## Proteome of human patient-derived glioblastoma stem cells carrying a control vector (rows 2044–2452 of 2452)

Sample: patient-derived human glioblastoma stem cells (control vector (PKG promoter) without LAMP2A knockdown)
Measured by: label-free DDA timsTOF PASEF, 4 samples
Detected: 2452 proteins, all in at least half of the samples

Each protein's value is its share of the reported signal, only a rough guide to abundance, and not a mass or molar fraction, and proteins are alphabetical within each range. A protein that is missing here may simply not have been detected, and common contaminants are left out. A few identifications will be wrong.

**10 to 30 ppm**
Symbol	Accession	Description
ABCB10	Q9NRK6	ATP-binding cassette sub-family B member 10, mitochondrial
ACBD5	Q5T8D3	Acyl-CoA-binding domain-containing protein 5
ADD3	Q9UEY8	Gamma-adducin
ADRM1	Q16186	Proteasomal ubiquitin receptor ADRM1
AGRN	O00468	Agrin
AIDA	Q96BJ3	Axin interactor, dorsalization-associated protein
AIMP1	Q12904	Aminoacyl tRNA synthase complex-interacting multifunctional protein 1
ALG12	Q9BV10	Dol-P-Man:Man(7)GlcNAc(2)-PP-Dol alpha-1,6-mannosyltransferase
ANLN	Q9NQW6	Anillin
AP3D1	O14617	AP-3 complex subunit delta-1
APLP2	Q06481	Amyloid beta precursor like protein 2
ARMCX1	Q9P291	Armadillo repeat-containing X-linked protein 1
ASH2L	Q9UBL3	Set1/Ash2 histone methyltransferase complex subunit ASH2
ATP6V1D	Q9Y5K8	V-type proton ATPase subunit D
ATP6V1E1	P36543	V-type proton ATPase subunit E 1
BABAM2	Q9NXR7	BRISC and BRCA1-A complex member 2
BPHL	Q86WA6	Serine hydrolase BPHL
BPNT2	Q9NX62	Golgi-resident adenosine 3',5'-bisphosphate 3'-phosphatase
BST1	Q10588	ADP-ribosyl cyclase/cyclic ADP-ribose hydrolase 2
CALCOCO2	Q13137	Calcium-binding and coiled-coil domain-containing protein 2
CCDC51	Q96ER9	Mitochondrial potassium channel
CCNK	O75909	Cyclin-K
CCNL1	Q9UK58	Cyclin-L1
CDC16	Q13042	Cell division cycle protein 16 homolog
CDK1	P06493	Cyclin-dependent kinase 1
CDK2/CDK3	P24941	Cyclin-dependent kinase 2
CDKAL1	Q5VV42	Threonylcarbamoyladenosine tRNA methylthiotransferase
CHD1	O14646	Chromodomain-helicase-DNA-binding protein 1
CLASP1	Q7Z460	CLIP-associating protein 1
CLU	P10909	Clusterin
CMTM6	Q9NX76	CKLF-like MARVEL transmembrane domain-containing protein 6
CNOT1	A5YKK6	CCR4-NOT transcription complex subunit 1
COA1	Q9GZY4	Cytochrome c oxidase assembly factor 1 homolog
COASY	Q13057	Bifunctional coenzyme A synthase
COL6A2	P12110	Collagen alpha-2(VI) chain
CTBP1	Q13363	C-terminal-binding protein 1
CTR9	Q6PD62	RNA polymerase-associated protein CTR9 homolog
CTSA	P10619	Lysosomal protective protein
DCTN2	Q13561	Dynactin subunit 2
DDX47	Q9H0S4	Probable ATP-dependent RNA helicase DDX47
DDX54	Q8TDD1	ATP-dependent RNA helicase DDX54
DDX56	Q9NY93	Probable ATP-dependent RNA helicase DDX56
DHRS7	Q9Y394	Dehydrogenase/reductase SDR family member 7
DNAJB12	Q9NXW2	DnaJ homolog subfamily B member 12
DNAJC19	Q96DA6	Mitochondrial import inner membrane translocase subunit TIM14
DNAJC7	Q99615	DnaJ homolog subfamily C member 7
DOCK7	Q96N67	Dedicator of cytokinesis protein 7
DOLK	Q9UPQ8	Dolichol kinase
EDC4	Q6P2E9	Enhancer of mRNA-decapping protein 4
EHHADH	Q08426	Peroxisomal bifunctional enzyme
EIF2A	Q9BY44	Eukaryotic translation initiation factor 2A
EIF3I	Q13347	Eukaryotic translation initiation factor 3 subunit I
EIF5B	O60841	Eukaryotic translation initiation factor 5B
ENAH	Q8N8S7	Protein enabled homolog
EPHB4/EPHB3	P54760	Ephrin type-B receptor 4
EXT2	Q93063	Exostosin-2
FARP1	Q9Y4F1	FERM, ARHGEF and pleckstrin domain-containing protein 1
FNDC3B	Q53EP0	Fibronectin type III domain-containing protein 3B
GATAD2B	Q8WXI9	Transcriptional repressor p66-beta
GCDH	Q92947	Glutaryl-CoA dehydrogenase, mitochondrial
GNL3L	Q9NVN8	Guanine nucleotide-binding protein-like 3-like protein
GPC6	Q9Y625	Glypican-6
GPR107	Q5VW38	Protein GPR107
GPR180	Q86V85	Integral membrane protein GPR180
GTPBP6	O43824	Putative GTP-binding protein 6
GUSB	P08236	Beta-glucuronidase
GXYLT1	Q4G148	Glucoside xylosyltransferase 1
HACL1	Q9UJ83	2-hydroxyacyl-CoA lyase 1
HAT1	O14929	Histone acetyltransferase type B catalytic subunit
HSBP1	O75506	Heat shock factor-binding protein 1
HTRA2	O43464	Serine protease HTRA2, mitochondrial
IMP3	Q9NV31	U3 small nucleolar ribonucleoprotein protein IMP3
INTS14	Q96SY0	Integrator complex subunit 14
INTS2	Q9H0H0	Integrator complex subunit 2
KIAA2013	Q8IYS2	Uncharacterized protein KIAA2013
KIF23	Q02241	Kinesin-like protein KIF23
KPNA3	O00505	Importin subunit alpha-4
LIPA	P38571	Lysosomal acid lipase/cholesteryl ester hydrolase
LUC7L	Q9NQ29	Putative RNA-binding protein Luc7-like 1
LYAR	Q9NX58	Cell growth-regulating nucleolar protein
MAT2A	P31153	S-adenosylmethionine synthase isoform type-2
MFAP1	P55081	Microfibrillar-associated protein 1
MOV10	Q9HCE1	Helicase MOV-10
MRPL57	Q9BQC6	Large ribosomal subunit protein mL63
MRPL58	Q14197	Large ribosomal subunit protein mL62
MT-ND5	P03915	NADH-ubiquinone oxidoreductase chain 5
MTIF2	P46199	Translation initiation factor IF-2, mitochondrial
NAMPT	P43490	Nicotinamide phosphoribosyltransferase
NBN	O60934	Nibrin
NDUFA5	Q16718	NADH dehydrogenase [ubiquinone] 1 alpha subcomplex subunit 5
NDUFAF7	Q7L592	Protein arginine methyltransferase NDUFAF7, mitochondrial
NENF	Q9UMX5	Neudesin
NLN	Q9BYT8	Neurolysin, mitochondrial
NMT1	P30419	Glycylpeptide N-tetradecanoyltransferase 1
NOL10	Q9BSC4	Nucleolar protein 10
NOTCH1	P46531	Neurogenic locus notch homolog protein 1
NQO1	P15559	NAD(P)H dehydrogenase [quinone] 1
NSFL1C	Q9UNZ2	NSFL1 cofactor p47
NUP50	Q9UKX7	Nuclear pore complex protein Nup50
NUP62	P37198	Nuclear pore glycoprotein p62
OAS2	P29728	2'-5'-oligoadenylate synthase 2
ORC2	Q13416	Origin recognition complex subunit 2
OSBPL5	Q9H0X9	Oxysterol-binding protein-related protein 5
PARP9	Q8IXQ6	Protein mono-ADP-ribosyltransferase PARP9
PCCB	P05166	Propionyl-CoA carboxylase beta chain, mitochondrial
PDCD11	Q14690	Protein RRP5 homolog
PDPR	Q8NCN5	Pyruvate dehydrogenase phosphatase regulatory subunit, mitochondrial
PEX3	P56589	Peroxisomal biogenesis factor 3
PFN1	P07737	Profilin-1
PIEZO1	Q92508	Piezo-type mechanosensitive ion channel component 1
POLR1C	O15160	DNA-directed RNA polymerases I and III subunit RPAC1
POLR2C	P19387	DNA-directed RNA polymerase II subunit RPB3
POMGNT2	Q8NAT1	Protein O-linked-mannose beta-1,4-N-acetylglucosaminyltransferase 2
PPFIA1	Q13136	Liprin-alpha-1
PPFIBP1	Q86W92	Liprin-beta-1
PPIF	P30405	Peptidyl-prolyl cis-trans isomerase F, mitochondrial
PPP1R9B	Q96SB3	Neurabin-2
PRPF3	O43395	U4/U6 small nuclear ribonucleoprotein Prp3
PSEN1/PSEN2	P49768	Presenilin-1
PSMC2	P35998	26S proteasome regulatory subunit 7
PTGR1	Q14914	Prostaglandin reductase 1
PTPMT1	Q8WUK0	Phosphatidylglycerophosphatase and protein-tyrosine phosphatase 1
PURB	Q96QR8	Transcriptional regulator protein Pur-beta
PYGL	P06737	Glycogen phosphorylase, liver form
RAB27A	P51159	Ras-related protein Rab-27A
RAE1	P78406	mRNA export factor RAE1
RBFOX2/RBFOX1	O43251	RNA binding protein fox-1 homolog 2
RBM17	Q96I25	Splicing factor 45
RHOT1	Q8IXI2	Mitochondrial Rho GTPase 1
RINT1	Q6NUQ1	RAD50-interacting protein 1
SAP30BP	Q9UHR5	SAP30-binding protein
SCRN1	Q12765	Secernin-1
SDC2	P34741	Syndecan-2
SEC23A	Q15436	Protein transport protein Sec23A
SF3B5	Q9BWJ5	Splicing factor 3B subunit 5
SLC30A9	Q6PML9	Proton-coupled zinc antiporter SLC30A9, mitochondrial
SLC67A1	Q96BI1	Solute carrier family 67 member A1
SLIRP	Q9GZT3	SRA stem-loop-interacting RNA-binding protein, mitochondrial
SMARCD1/SMARCD3/SMARCD2	Q96GM5	SWI/SNF-related matrix-associated actin-dependent regulator of chromatin subfamily D member 1
SNRPC	P09234	U1 small nuclear ribonucleoprotein C
SPRYD4	Q8WW59	SPRY domain-containing protein 4
SPTBN5	Q9NRC6	Spectrin beta chain, non-erythrocytic 5
SRP19	P09132	Signal recognition particle 19 kDa protein
STBD1	O95210	Starch-binding domain-containing protein 1
STRN	O43815	Striatin
STXBP1	P61764	Syntaxin-binding protein 1
SYTL5	Q8TDW5	Synaptotagmin-like protein 5
TARS1	P26639	Threonine--tRNA ligase 1, cytoplasmic
TBL1XR1/TBL1Y/TBL1X	Q9BZK7	F-box-like/WD repeat-containing protein TBL1XR1
TFCP2	Q12800	Alpha-globin transcription factor CP2
TJP2	Q9UDY2	Tight junction protein 2
TOM1	O60784	Target of Myb1 membrane trafficking protein
TRIM25	Q14258	E3 ubiquitin/ISG15 ligase TRIM25
UBA6	A0AVT1	Ubiquitin-like modifier-activating enzyme 6
UBE2G2	P60604	Ubiquitin-conjugating enzyme E2 G2
URB1	O60287	Nucleolar pre-ribosomal-associated protein 1
USE1	Q9NZ43	Vesicle transport protein USE1
USP5	P45974	Ubiquitin carboxyl-terminal hydrolase 5
VEZT	Q9HBM0	Vezatin
VPS26A	O75436	Vacuolar protein sorting-associated protein 26A
VWA8	A3KMH1	von Willebrand factor A domain-containing protein 8
WARS2	Q9UGM6	Tryptophan--tRNA ligase, mitochondrial
WDR77	Q9BQA1	Methylosome protein WDR77
XPNPEP3	Q9NQH7	Xaa-Pro aminopeptidase 3
ZC3H11A	O75152	Zinc finger CCCH domain-containing protein 11A
ZNF638	Q14966	Zinc finger protein 638

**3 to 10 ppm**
Symbol	Accession	Name
ABCB6	Q9NP58	ATP-binding cassette sub-family B member 6
ACAD10	Q6JQN1	Acyl-CoA dehydrogenase family member 10
ACBD3	Q9H3P7	Golgi resident protein GCP60
ACP6	Q9NPH0	Lysophosphatidic acid phosphatase type 6
ADH5	P11766	Alcohol dehydrogenase class-3
AKAP1	Q92667	A-kinase anchor protein 1, mitochondrial
ALG11	Q2TAA5	GDP-Man:Man(3)GlcNAc(2)-PP-Dol alpha-1,2-mannosyltransferase
AMFR	Q9UKV5	E3 ubiquitin-protein ligase AMFR
ANAPC7	Q9UJX3	Anaphase-promoting complex subunit 7
ANO6	Q4KMQ2	Anoctamin-6
ARID4B	Q4LE39	AT-rich interactive domain-containing protein 4B
ARMC10	Q8N2F6	Armadillo repeat-containing protein 10
ARPC1A	Q92747	Actin-related protein 2/3 complex subunit 1A
ASNS	P08243	Asparagine synthetase [glutamine-hydrolyzing]
ATG9A	Q7Z3C6	Autophagy-related protein 9A
ATIC	P31939	Bifunctional purine biosynthesis protein ATIC
ATP11C	Q8NB49	Phospholipid-transporting ATPase IG
ATP5MJ	P56378	ATP synthase F(0) complex subunit j, mitochondrial
BAG6	P46379	Large proline-rich protein BAG6
BAZ1A	Q9NRL2	Bromodomain adjacent to zinc finger domain protein 1A
BTN2A1/BTN2A2	Q7KYR7	Butyrophilin subfamily 2 member A1
CACYBP	Q9HB71	Calcyclin-binding protein
CCDC86	Q9H6F5	Coiled-coil domain-containing protein 86
CCDC90B	Q9GZT6	Coiled-coil domain-containing protein 90B, mitochondrial
CCDC9B	Q6ZUT6	Coiled-coil domain-containing protein 9B
CDC42EP1	Q00587	Cdc42 effector protein 1
CDCA8	Q53HL2	Borealin
CDK9	P50750	Cyclin-dependent kinase 9
CEP72	Q9P209	Centrosomal protein of 72 kDa
CHAF1B	Q13112	Chromatin assembly factor 1 subunit B
CNN2	Q99439	Calponin-2
CNNM4	Q6P4Q7	Metal transporter CNNM4
COQ10B	Q9H8M1	Coenzyme Q-binding protein COQ10 homolog B, mitochondrial
CROT	Q9UKG9	Peroxisomal carnitine O-octanoyltransferase
CTBP2	P56545	C-terminal-binding protein 2
CUX1	Q13948	Protein CASP
DBNL	Q9UJU6	Drebrin-like protein
DDX60	Q8IY21	Probable ATP-dependent RNA helicase DDX60
DHRS7B	Q6IAN0	Dehydrogenase/reductase SDR family member 7B
DHX16	O60231	Pre-mRNA-splicing factor ATP-dependent RNA helicase DHX16
DNAJA2	O60884	DnaJ homolog subfamily A member 2
DNAJB1	P25685	DnaJ homolog subfamily B member 1
DNAJC1	Q96KC8	DnaJ homolog subfamily C member 1
DNM1L	O00429	Dynamin-1-like protein
DNM2	P50570	Dynamin-2
DOCK8	Q8NF50	Dedicator of cytokinesis protein 8
DPP4	P27487	Dipeptidyl peptidase 4
DTNA	Q9Y4J8	Dystrobrevin alpha
DTX3L	Q8TDB6	E3 ubiquitin-protein ligase DTX3L
ECHDC1	Q9NTX5	Ethylmalonyl-CoA decarboxylase
ECSIT	Q9BQ95	Evolutionarily conserved signaling intermediate in Toll pathway, mitochondrial
EHMT1	Q9H9B1	Histone-lysine N-methyltransferase EHMT1
EIF2B2	P49770	Translation initiation factor eIF2B subunit beta
EIF3K	Q9UBQ5	Eukaryotic translation initiation factor 3 subunit K
ELAC2	Q9BQ52	Zinc phosphodiesterase ELAC protein 2
ENDOD1	O94919	Endonuclease domain-containing 1 protein
ENO2	P09104	Gamma-enolase
ENPP1	P22413	Ectonucleotide pyrophosphatase/phosphodiesterase family member 1
EPB41L1	Q9H4G0	Band 4.1-like protein 1
ERGIC3	Q9Y282	Endoplasmic reticulum-Golgi intermediate compartment protein 3
ERMP1	Q7Z2K6	Endoplasmic reticulum metallopeptidase 1
EXOC5	O00471	Exocyst complex component 5
FIBP	O43427	Acidic fibroblast growth factor intracellular-binding protein
FKBP11	Q9NYL4	Peptidyl-prolyl cis-trans isomerase FKBP11
FRMD5	Q7Z6J6	FERM domain-containing protein 5
GAS6	Q14393	Growth arrest-specific protein 6
GCLM	P48507	Glutamate--cysteine ligase regulatory subunit
GLRX3	O76003	Glutaredoxin-3
GMDS	O60547	GDP-mannose 4,6 dehydratase
GSTM2	P28161	Glutathione S-transferase Mu 2
GUF1	Q8N442	Translation factor GUF1, mitochondrial
HIGD2A	Q9BW72	HIG1 domain family member 2A, mitochondrial
HMOX1	P09601	Heme oxygenase 1
IFI44	Q8TCB0	Interferon-induced protein 44
ILK	Q13418	Scaffold protein ILK
INTS3	Q68E01	Integrator complex subunit 3
INTS4	Q96HW7	Integrator complex subunit 4
INTS7	Q9NVH2	Integrator complex subunit 7
IPO9	Q96P70	Importin-9
ITGA5	P08648	Integrin alpha-5
ITPR1	Q14643	Inositol 1,4,5-trisphosphate-gated calcium channel ITPR1
KIF22	Q14807	Kinesin-like protein KIF22
LIG3	P49916	DNA ligase 3
LRRC8C	Q8TDW0	Volume-regulated anion channel subunit LRRC8C
LTA4H	P09960	Leukotriene A-4 hydrolase
LUZP1	Q86V48	Leucine zipper protein 1
MAK16	Q9BXY0	Protein MAK16 homolog
MALSU1	Q96EH3	Mitochondrial assembly of ribosomal large subunit protein 1
MCFD2	Q8NI22	Multiple coagulation factor deficiency protein 2
MDN1	Q9NU22	Midasin
MFGE8	Q08431	Lactadherin
MGME1	Q9BQP7	Mitochondrial genome maintenance exonuclease 1
MPHOSPH10	O00566	U3 small nucleolar ribonucleoprotein protein MPP10
MPV17	P39210	Mitochondrial inner membrane protein Mpv17
MRPL17	Q9NRX2	Large ribosomal subunit protein bL17m
MRPL20	Q9BYC9	Large ribosomal subunit protein bL20m
MTAP	Q13126	S-methyl-5'-thioadenosine phosphorylase
MTO1	Q9Y2Z2	5-taurinomethyluridine-[tRNA] synthase subunit MTO1, mitochondrial
MX2	P20592	Interferon-induced GTP-binding protein Mx2
MYO18A	Q92614	Unconventional myosin-XVIIIa
MYO6	Q9UM54	Unconventional myosin-VI
NADK2	Q4G0N4	NAD kinase 2, mitochondrial
NAPG	Q99747	Gamma-soluble NSF attachment protein
NARS2	Q96I59	Asparaginyl-tRNA synthetase
NCAPG	Q9BPX3	Condensin complex subunit 3
NEU1	Q99519	Sialidase-1
NFIC	P08651	Nuclear factor 1 C-type
NIPBL	Q6KC79	Nipped-B-like protein
NIT2	Q9NQR4	Omega-amidase NIT2
NME3	Q13232	Nucleoside diphosphate kinase 3
NOC4L	Q9BVI4	Nucleolar complex protein 4 homolog
PAFAH1B2	P68402	Platelet-activating factor acetylhydrolase IB subunit alpha2
PAK1IP1	Q9NWT1	p21-activated protein kinase-interacting protein 1
PALS1	Q8N3R9	Protein PALS1
PARS2	Q7L3T8	Probable proline--tRNA ligase, mitochondrial
PBRM1	Q86U86	Protein polybromo-1
PCMT1	P22061	Protein-L-isoaspartate(D-aspartate) O-methyltransferase
PDXDC1/PDXDC2P	Q6P996	Pyridoxal-dependent decarboxylase domain-containing protein 1
PEX11B	O96011	Peroxisomal membrane protein 11B
PGM1	P36871	Phosphoglucomutase-1
PI4KA	P42356	Phosphatidylinositol 4-kinase alpha
PLAA	Q9Y263	Phospholipase A-2-activating protein
PLBD2	Q8NHP8	Putative phospholipase B-like 2
PODXL	O00592	Podocalyxin
POGLUT1	Q8NBL1	Protein O-glucosyltransferase 1
PPP2R2B/PPP2R2A/PPP2R2D	Q00005	Serine/threonine-protein phosphatase 2A 55 kDa regulatory subunit B beta isoform
PRRC1	Q96M27	Protein PRRC1
PSMB7	Q99436	Proteasome subunit beta type-7
PSMB9	P28065	Proteasome subunit beta type-9
PTGR3	Q8N4Q0	Prostaglandin reductase 3
PTP4A1	Q93096	Protein tyrosine phosphatase type IVA 1
PUS1	Q9Y606	Pseudouridylate synthase 1 homolog
RACGAP1	Q9H0H5	Rac GTPase-activating protein 1
RAI14	Q9P0K7	Ankycorbin
RANBP1	P43487	Ran-specific GTPase-activating protein
RBMXL1	Q96E39	RNA binding motif protein, X-linked-like-1
RCC1L	Q96I51	RCC1-like G exchanging factor-like protein
RECQL	P46063	ATP-dependent DNA helicase Q1
RETREG2	Q8NC44	Reticulophagy regulator 2
RGPD5/RGPD8	Q99666	RANBP2-like and GRIP domain-containing protein 5/6
RIC8A	Q9NPQ8	Chaperone Ric-8A
RIF1	Q5UIP0	Telomere-associated protein RIF1
RNF170	Q96K19	E3 ubiquitin-protein ligase RNF170
RPP40	O75818	Ribonuclease P protein subunit p40
RPRD2	Q5VT52	Regulation of nuclear pre-mRNA domain-containing protein 2
RRAGA/RRAGB	Q7L523	Ras-related GTP-binding protein A
RRP1B	Q14684	Ribosomal RNA processing protein 1 homolog B
RSPRY1	Q96DX4	RING finger and SPRY domain-containing protein 1
S100A16	Q96FQ6	Protein S100-A16
SAMHD1	Q9Y3Z3	Deoxynucleoside triphosphate triphosphohydrolase SAMHD1
SCO1	O75880	Protein SCO1 homolog, mitochondrial
SEC24C	P53992	Protein transport protein Sec24C
SLC25A46	Q96AG3	Mitochondrial outer membrane protein SLC25A46
SLC37A4	O43826	Glucose-6-phosphate exchanger SLC37A4
SLC38A2	Q96QD8	Sodium-coupled neutral amino acid symporter 2
SLMAP	Q14BN4	Sarcolemmal membrane-associated protein
SMN1	Q16637	Survival motor neuron protein
SPNS1	Q9H2V7	Protein spinster homolog 1
STX16	O14662	Syntaxin-16
SUPT6H	Q7KZ85	Transcription elongation factor SPT6
SYAP1	Q96A49	Synapse-associated protein 1
TAOK1/TAOK3	Q7L7X3	Serine/threonine-protein kinase TAO1
TGFBR1/ACVR1C/ACVR1B	P36897	TGF-beta receptor type-1
THNSL1	Q8IYQ7	Threonine synthase-like 1
TIMM29	Q9BSF4	Mitochondrial import inner membrane translocase subunit Tim29
TJP1	Q07157	Tight junction protein 1
TMBIM6	P55061	Bax inhibitor 1
TMEM115	Q12893	Transmembrane protein 115
TMEM230	Q96A57	Transmembrane protein 230
TNPO2	O14787	Transportin-2
TOLLIP	Q9H0E2	Toll-interacting protein
TOMM34	Q15785	Mitochondrial import receptor subunit TOM34
TPX2	Q9ULW0	Targeting protein for Xklp2
TRIM4	Q9C037	E3 ubiquitin-protein ligase TRIM4
TUBB4A	P04350	Tubulin beta-4A chain
TXN	P10599	Thioredoxin
UBE2J1	Q9Y385	Ubiquitin-conjugating enzyme E2 J1
UBE4A	Q14139	Ubiquitin conjugation factor E4 A
UBR4	Q5T4S7	E3 ubiquitin-protein ligase UBR4
UCHL5	Q9Y5K5	Ubiquitin carboxyl-terminal hydrolase isozyme L5
UGGT2	Q9NYU1	UDP-glucose:glycoprotein glucosyltransferase 2
UHRF2	Q96PU4	E3 ubiquitin-protein ligase UHRF2
WDR11	Q9BZH6	WD repeat-containing protein 11
XXYLT1	Q8NBI6	Xyloside xylosyltransferase 1
YARS1	P54577	Tyrosine--tRNA ligase, cytoplasmic
YKT6	O15498	Synaptobrevin homolog YKT6
YTHDF3/YTHDF1	Q7Z739	YTH domain-containing family protein 3
ZNF816/ZNF888/ZNF468/…	Q0VGE8	Zinc finger protein 816

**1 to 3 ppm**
Gene name	Accession	Description
ADARB1	P78563	Double-stranded RNA-specific editase 1
ADD2	P35612	Beta-adducin
AKAP12	Q02952	A-kinase anchor protein 12
ALDH1L2	Q3SY69	Mitochondrial 10-formyltetrahydrofolate dehydrogenase
ATP6V1C1	P21283	V-type proton ATPase subunit C 1
B4GAT1	O43505	Beta-1,4-glucuronyltransferase 1
BCKDHB	P21953	2-oxoisovalerate dehydrogenase subunit beta, mitochondrial
C2CD2L	O14523	Phospholipid transfer protein C2CD2L
CHLSN	Q9BRJ6	Protein cholesin
CROCC	Q5TZA2	Rootletin
DYNC1LI1	Q9Y6G9	Cytoplasmic dynein 1 light intermediate chain 1
EI24	O14681	Etoposide-induced protein 2.4 homolog
FAM169A	Q9Y6X4	Soluble lamin-associated protein of 75 kDa
GEMIN4	P57678	Gem-associated protein 4
GTF2H4	Q92759	General transcription factor IIH subunit 4
HPSE	Q9Y251	Heparanase
IDE	P14735	Insulin-degrading enzyme
IDH1	O75874	Isocitrate dehydrogenase [NADP] cytoplasmic
ITPRID2	P28290	Protein ITPRID2
JAK1	P23458	Tyrosine-protein kinase JAK1
KIFC1	Q9BW19	Kinesin-like protein KIFC1
LGALS9	O00182	Galectin-9
LMAN2L	Q9H0V9	VIP36-like protein
MTX3	Q5HYI7	Metaxin-3
NDUFS4	O43181	NADH dehydrogenase [ubiquinone] iron-sulfur protein 4, mitochondrial
NOP14	P78316	Nucleolar protein 14
NUCB1	Q02818	Nucleobindin-1
P4HTM	Q9NXG6	Transmembrane prolyl 4-hydroxylase
PFKL	P17858	ATP-dependent 6-phosphofructokinase, liver type
PRKRA	O75569	Interferon-inducible double-stranded RNA-dependent protein kinase activator A
PRRC2C	Q9Y520	Protein PRRC2C
PSMD8	P48556	26S proteasome non-ATPase regulatory subunit 8
PTCD1	O75127	Pentatricopeptide repeat-containing protein 1, mitochondrial
PTPRF/PTPRD/PTPRS	P10586	Receptor-type tyrosine-protein phosphatase F
RMND1	Q9NWS8	Required for meiotic nuclear division protein 1 homolog
RPA2	P15927	Replication protein A 32 kDa subunit
SCD	O00767	Stearoyl-CoA desaturase
SGTA	O43765	Small glutamine-rich tetratricopeptide repeat-containing protein alpha
SNAP23	O00161	Synaptosomal-associated protein 23
THOC5	Q13769	THO complex subunit 5
TMEM222	Q9H0R3	Transmembrane protein 222
TRMT1L	Q7Z2T5	tRNA (guanine(27)-N(2))-dimethyltransferase
WDR46	O15213	WD repeat-containing protein 46
ZYX	Q15942	Zyxin

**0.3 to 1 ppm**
Gene	Accession	Name
ATXN2L	Q8WWM7	Ataxin-2-like protein
BAK1	Q16611	Bcl-2 homologous antagonist/killer
CDK13/CDK12	Q14004	Cyclin-dependent kinase 13
DIAPH1	O60610	Protein diaphanous homolog 1
MED23	Q9ULK4	Mediator of RNA polymerase II transcription subunit 23
MPC1	Q9Y5U8	Mitochondrial pyruvate carrier 1
PRMT5	O14744	Protein arginine N-methyltransferase 5
SLC12A7	Q9Y666	Solute carrier family 12 member 7

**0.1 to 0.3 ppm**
Symbol	Accession	Name
CLK3	P49761	Dual specificity protein kinase CLK3
CSDE1	O75534	Cold shock domain-containing protein E1

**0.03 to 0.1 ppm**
Gene	Protein id	Protein
COPS7A	Q9UBW8	COP9 signalosome complex subunit 7a